## Rattus norvegicus Tmem115 (Transmembrane protein 115) [D3ZE59]

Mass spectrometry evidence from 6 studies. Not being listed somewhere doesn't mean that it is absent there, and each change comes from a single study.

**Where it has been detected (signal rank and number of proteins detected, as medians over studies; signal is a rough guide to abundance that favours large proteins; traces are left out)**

* bone marrow mesenchymal stromal cells: no. 2100 of 7300 (1 study)
* submandibular gland: no. 2200 of 4700 (1 study)
* PC12 cells: no. 2400 of 3600 (1 study)
* cultured neuronal cells: no. 3200 of 6300 (1 study)

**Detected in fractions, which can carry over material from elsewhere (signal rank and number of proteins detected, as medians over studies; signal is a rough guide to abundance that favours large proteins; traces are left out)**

* L6 myoblasts, membranes: no. 1400 of 6200 (1 study)

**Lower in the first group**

* 3 days of differentiation vs undifferentiated myoblasts — membrane-enriched fraction of rat L6 myoblast cell line differentiated into myotubes — 1.3-fold (n=3)
* 7-day myotubes vs undifferentiated myoblasts — membrane-enriched fraction of rat L6 myoblast cell line differentiated into myotubes — 1.4-fold (n=3)

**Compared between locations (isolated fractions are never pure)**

* membrane fraction vs total lysate — Rattus norvegicus INS-1E cells — 2.8-fold higher (n=3)